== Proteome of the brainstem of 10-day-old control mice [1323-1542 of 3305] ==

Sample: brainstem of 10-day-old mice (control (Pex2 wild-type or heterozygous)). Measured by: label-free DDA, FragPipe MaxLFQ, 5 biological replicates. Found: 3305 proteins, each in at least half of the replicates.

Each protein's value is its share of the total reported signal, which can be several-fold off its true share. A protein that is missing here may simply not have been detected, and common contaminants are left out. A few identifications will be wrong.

Gene	Protein	Share (ppm)	Found in
Rasgrf2	Ras-specific guanine nucleotide-releasing factor 2	95	5/5
Prkra	Interferon-inducible double-stranded RNA-dependent protein kinase activator A	95	5/5
Trap1	Heat shock protein 75 kDa, mitochondrial	95	5/5
Spcs1	Signal peptidase complex subunit 1	95	5/5
Clic1	Chloride intracellular channel protein 1	95	5/5
Mtnd4	NADH-ubiquinone oxidoreductase chain 4	95	5/5
Clta	Clathrin light chain A	94	5/5
Qars1	Glutamine--tRNA ligase	94	5/5
Cnpy2	Protein canopy homolog 2	94	5/5
Eif3c	Eukaryotic translation initiation factor 3 subunit C	94	5/5
Ufd1	Ubiquitin recognition factor in ER-associated degradation protein 1	94	5/5
Wdr7	WD repeat-containing protein 7	94	5/5
Sec31a	Protein transport protein Sec31A	94	5/5
Pfdn2	Prefoldin subunit 2	94	5/5
Atad1	Outer mitochondrial transmembrane helix translocase	94	5/5
Clip2	CAP-Gly domain-containing linker protein 2	94	5/5
Psme1	Proteasome activator complex subunit 1	94	5/5
Grm3	Metabotropic glutamate receptor 3	94	5/5
Vcan	Versican core protein	94	5/5
Rap1gap	Rap1 GTPase-activating protein 1	94	5/5
Gprin1	G protein-regulated inducer of neurite outgrowth 1	94	5/5
Rab31	Ras-related protein Rab-31	94	5/5
Csnk2b	Casein kinase II subunit beta	93	5/5
Rab21	Ras-related protein Rab-21	93	5/5
Akr7a2	Aflatoxin B1 aldehyde reductase member 2	93	5/5
Txnrd1	Thioredoxin reductase 1, cytoplasmic	93	5/5
Acyp2	Acylphosphatase-2	93	5/5
Nampt	Nicotinamide phosphoribosyltransferase	93	5/5
Rapgef4	Rap guanine nucleotide exchange factor 4	93	5/5
Pdcd6ip	Programmed cell death 6-interacting protein	92	5/5
Eif6	Eukaryotic translation initiation factor 6	92	5/5
Tsnax	Translin-associated protein X	92	5/5
G3bp1	Ras GTPase-activating protein-binding protein 1	92	5/5
Etfdh	Electron transfer flavoprotein-ubiquinone oxidoreductase, mitochondrial	92	5/5
Adissp	Adipose-secreted signaling protein	92	5/5
Adam22	Disintegrin and metalloproteinase domain-containing protein 22	92	5/5
Eif3l	Eukaryotic translation initiation factor 3 subunit L	92	5/5
Dnaja2	DnaJ homolog subfamily A member 2	92	5/5
Pde1b	Dual specificity calcium/calmodulin-dependent 3',5'-cyclic nucleotide phosphodiesterase 1B	92	5/5
Eif2s2	Eukaryotic translation initiation factor 2 subunit 2	92	5/5
Ank3	Ankyrin-3	92	5/5
Ppp5c	Serine/threonine-protein phosphatase 5	92	5/5
Lancl1	Glutathione S-transferase LANCL1	92	5/5
Nedd4	E3 ubiquitin-protein ligase NEDD4	91	5/5
Serpine2	Glia-derived nexin	91	5/5
Drg2	Developmentally-regulated GTP-binding protein 2	91	5/5
Dpp10	Inactive dipeptidyl peptidase 10	91	5/5
Fga	Fibrinogen alpha chain	91	5/5
Clptm1	Putative lipid scramblase CLPTM1	91	5/5
Pmm1	Phosphomannomutase 1	91	5/5
Tnik	Traf2 and NCK-interacting protein kinase	90	5/5
Eif5	Eukaryotic translation initiation factor 5	90	5/5
Srgap3	SLIT-ROBO Rho GTPase-activating protein 3	90	5/5
Mgll	Monoglyceride lipase	90	5/5
Cask	Peripheral plasma membrane protein CASK	90	5/5
Ppfia3	Liprin-alpha-3	90	5/5
Iqsec1	IQ motif and SEC7 domain-containing protein 1	90	5/5
Elob	Elongin-B	90	5/5
Flna	Filamin-A	90	5/5
Stk39	STE20/SPS1-related proline-alanine-rich protein kinase	90	5/5
Mtor	Serine/threonine-protein kinase mTOR	90	5/5
Fgg	Fibrinogen gamma chain	90	5/5
Kif1a	Kinesin-like protein KIF1A	90	5/5
Sgip1	SH3-containing GRB2-like protein 3-interacting protein 1	90	5/5
Bpgm	Bisphosphoglycerate mutase	90	5/5
Snx27	Sorting nexin-27	90	5/5
Gria2	Glutamate receptor 2	90	5/5
Iars1	Isoleucine--tRNA ligase, cytoplasmic	89	5/5
Asns	Asparagine synthetase [glutamine-hydrolyzing]	89	5/5
Stt3b	Dolichyl-diphosphooligosaccharide--protein glycosyltransferase subunit STT3B	89	5/5
Ass1	Argininosuccinate synthase	89	5/5
Src	Proto-oncogene tyrosine-protein kinase Src	89	5/5
Ak3	GTP:AMP phosphotransferase AK3, mitochondrial	89	5/5
Mcts1	Malignant T-cell-amplified sequence 1	89	5/5
Eci2	Enoyl-CoA delta isomerase 2	89	5/5
Sugt1	Protein SGT1 homolog	89	5/5
Upf1	Regulator of nonsense transcripts 1	88	5/5
Acot13	Acyl-coenzyme A thioesterase 13	88	5/5
Rhog	Rho-related GTP-binding protein RhoG	88	5/5
Dctn3	Dynactin subunit 3	88	5/5
Dtd1	D-aminoacyl-tRNA deacylase 1	88	5/5
Ppt1	Palmitoyl-protein thioesterase 1	88	5/5
Enpp6	Glycerophosphocholine cholinephosphodiesterase ENPP6	88	5/5
Agpat4	1-acyl-sn-glycerol-3-phosphate acyltransferase delta	88	5/5
U2af1	Splicing factor U2AF 35 kDa subunit	88	5/5
Arhgap1	Rho GTPase-activating protein 1	88	5/5
Cacna2d1	Voltage-dependent calcium channel subunit alpha-2/delta-1	88	5/5
Stub1	E3 ubiquitin-protein ligase CHIP	87	5/5
Ap3m1	AP-3 complex subunit mu-1	87	5/5
Aldh7a1	Alpha-aminoadipic semialdehyde dehydrogenase	87	5/5
Cntfr	Ciliary neurotrophic factor receptor subunit alpha	87	5/5
Lrba	Lipopolysaccharide-responsive and beige-like anchor protein	87	5/5
Ermn	Ermin	87	5/5
Mvd	Diphosphomevalonate decarboxylase	87	5/5
Fis1	Mitochondrial fission 1 protein	87	5/5
Crkl	Crk-like protein	87	5/5
Vwa5a	von Willebrand factor A domain-containing protein 5A	87	5/5
Hibch	3-hydroxyisobutyryl-CoA hydrolase, mitochondrial	87	5/5
Cers2	Ceramide synthase 2	87	3/5
Lars1	Leucine--tRNA ligase, cytoplasmic	87	5/5
Gria4	Glutamate receptor 4	86	5/5
Madd	MAP kinase-activating death domain protein	86	5/5
Naa25	N-alpha-acetyltransferase 25, NatB auxiliary subunit	86	5/5
Dcakd	Dephospho-CoA kinase domain-containing protein	86	5/5
Ckap5	Cytoskeleton-associated protein 5	86	5/5
Dctn6	Dynactin subunit 6	86	5/5
Prpsap1	Phosphoribosyl pyrophosphate synthase-associated protein 1	86	5/5
Cspg5	Chondroitin sulfate proteoglycan 5	86	5/5
Chchd6	MICOS complex subunit Mic25	86	5/5
Lonp1	Lon protease homolog, mitochondrial	86	5/5
Reep1	Receptor expression-enhancing protein 1	85	5/5
Tspan7	Tetraspanin-7	85	5/5
Chordc1	Cysteine and histidine-rich domain-containing protein 1	85	5/5
Eif3h	Eukaryotic translation initiation factor 3 subunit H	85	5/5
Mtarc2	Mitochondrial amidoxime reducing component 2	85	5/5
Nomo1	BOS complex subunit NOMO1	84	5/5
Arl1	ADP-ribosylation factor-like protein 1	84	5/5
Psmd13	26S proteasome non-ATPase regulatory subunit 13	84	5/5
Xrn2	5'-3' exoribonuclease 2	84	5/5
Pccb	Propionyl-CoA carboxylase beta chain, mitochondrial	84	5/5
Slc27a4	Long-chain fatty acid transport protein 4	84	5/5
Ufm1	Ubiquitin-fold modifier 1	84	5/5
Nrxn2	Neurexin-2	84	5/5
Acsl3	Fatty acid CoA ligase Acsl3	84	5/5
Arfgap1	ADP-ribosylation factor GTPase-activating protein 1	84	5/5
Atl1	Atlastin-1	84	5/5
Macf1	Microtubule-actin cross-linking factor 1, isoforms 1/2/3/4	83	5/5
Apeh	Acylamino-acid-releasing enzyme	83	5/5
Xpo1	Exportin-1	83	5/5
Ipo5	Importin-5	83	5/5
Lsm4	U6 snRNA-associated Sm-like protein LSm4	83	5/5
Tmco1	Calcium load-activated calcium channel	83	5/5
Pals2	Protein PALS2	83	5/5
Pdcd10	Programmed cell death protein 10	83	5/5
Bcap31	B-cell receptor-associated protein 31	83	5/5
Eif3j1	Eukaryotic translation initiation factor 3 subunit J-A	82	5/5
Hmgb2	High mobility group protein B2	82	5/5
Coro1b	Coronin-1B	82	5/5
Ppfia2	Liprin-alpha-2	82	5/5
Clcn6	H(+)/Cl(-) exchange transporter 6	82	5/5
Dhcr24	Delta(24)-sterol reductase	82	5/5
Rps6ka3	Ribosomal protein S6 kinase alpha-3	82	5/5
Diras2	GTP-binding protein Di-Ras2	82	5/5
Pde6d	Retinal rod rhodopsin-sensitive cGMP 3',5'-cyclic phosphodiesterase subunit delta	82	5/5
Rheb	GTP-binding protein Rheb	82	5/5
Glrx	Glutaredoxin-1	82	5/5
Psmd14	26S proteasome non-ATPase regulatory subunit 14	82	5/5
Ppp1r9b	Neurabin-2	82	5/5
Eif4e	Eukaryotic translation initiation factor 4E	82	5/5
Ubap2l	Ubiquitin-associated protein 2-like	81	5/5
Vps26a	Vacuolar protein sorting-associated protein 26A	81	5/5
Hsdl1	Inactive hydroxysteroid dehydrogenase-like protein 1	81	5/5
Kpna3	Importin subunit alpha-4	81	5/5
Grhpr	Glyoxylate reductase/hydroxypyruvate reductase	81	5/5
Rbm8a	RNA-binding protein 8A	81	5/5
Sf1	Splicing factor 1	81	5/5
Csde1	Cold shock domain-containing protein E1	81	5/5
Gpx1	Glutathione peroxidase 1	81	5/5
Sf3b3	Splicing factor 3B subunit 3	81	5/5
Pcyt2	Ethanolamine-phosphate cytidylyltransferase	81	5/5
Tmem65	Transmembrane protein 65	81	5/5
Tmx1	Thioredoxin-related transmembrane protein 1	81	5/5
Sec61a1	Protein transport protein Sec61 subunit alpha isoform 1	81	5/5
Ighg	Ig gamma-2A chain C region, A allele	80	5/5
Clint1	Clathrin interactor 1	80	5/5
Cep170	Centrosomal protein of 170 kDa	80	5/5
Gnpda1	Glucosamine-6-phosphate deaminase 1	80	5/5
Plpbp	Pyridoxal phosphate homeostasis protein	80	5/5
Ktn1	Kinectin	80	5/5
Fah	Fumarylacetoacetase	80	5/5
Gpsm1	G-protein-signaling modulator 1	80	5/5
Echdc1	Ethylmalonyl-CoA decarboxylase	80	5/5
Rer1	Protein RER1	80	5/5
Pafah1b3	Platelet-activating factor acetylhydrolase IB subunit alpha1	80	5/5
Camkv	CaM kinase-like vesicle-associated protein	80	5/5
Wdr37	WD repeat-containing protein 37	80	5/5
Nckipsd	NCK-interacting protein with SH3 domain	80	5/5
Rps27l	Small ribosomal subunit protein eS27-like	80	5/5
Emc2	ER membrane protein complex subunit 2	80	5/5
Serpinb1b	Leukocyte elastase inhibitor B	80	5/5
Lsm2	U6 snRNA-associated Sm-like protein LSm2	80	5/5
Nlgn2	Neuroligin-2	80	5/5
Atp2b4	Plasma membrane calcium-transporting ATPase 4	80	5/5
Fkbp15	FK506-binding protein 15	79	5/5
Eci1	Enoyl-CoA delta isomerase 1, mitochondrial	79	5/5
Oga	Protein O-GlcNAcase	79	5/5
Mtcl3	Microtubule cross-linking factor 3	79	5/5
Dynlrb1	Dynein light chain roadblock-type 1	79	5/5
Acss2	Acetyl-coenzyme A synthetase, cytoplasmic	79	5/5
Ptpn11	Tyrosine-protein phosphatase non-receptor type 11	79	5/5
Mcam	Cell surface glycoprotein MUC18	79	5/5
Stxbp5	Syntaxin-binding protein 5	79	5/5
Denr	Density-regulated protein	79	5/5
Iglon5	IgLON family member 5	79	5/5
Btf3	Transcription factor BTF3	78	5/5
Pdxdc1	Pyridoxal-dependent decarboxylase domain-containing protein 1	78	5/5
Csnk1a1	Casein kinase I isoform alpha	78	5/5
Itpr2	Inositol 1,4,5-trisphosphate-gated calcium channel ITPR2	78	5/5
Gatm	Glycine amidinotransferase, mitochondrial	78	5/5
Gabbr1	Gamma-aminobutyric acid type B receptor subunit 1	78	5/5
Nln	Neurolysin, mitochondrial	78	5/5
Wdr77	Methylosome protein WDR77	78	5/5
Rbm14	RNA-binding protein 14	78	5/5
Api5	Apoptosis inhibitor 5	78	5/5
Timm13	Mitochondrial import inner membrane translocase subunit Tim13	77	5/5
Ostf1	Osteoclast-stimulating factor 1	77	5/5
Sms	Spermine synthase	77	5/5
Psmd5	26S proteasome non-ATPase regulatory subunit 5	77	5/5
Cntnap2	Contactin-associated protein-like 2	77	5/5
Cpsf6	Cleavage and polyadenylation specificity factor subunit 6	77	5/5
Chchd2	Coiled-coil-helix-coiled-coil-helix domain-containing protein 2	77	3/5
Ube2i	SUMO-conjugating enzyme UBC9	77	5/5
Palm	Paralemmin-1	77	5/5
Txndc5	Thioredoxin domain-containing protein 5	77	5/5
Clasp1	CLIP-associating protein 1	77	5/5
Praf2	PRA1 family protein 2	76	3/5
Gsk3a	Glycogen synthase kinase-3 alpha	76	5/5
Gcsh	Glycine cleavage system H protein, mitochondrial	76	5/5
Cul2	Cullin-2	76	5/5
Ergic1	Endoplasmic reticulum-Golgi intermediate compartment protein 1	76	5/5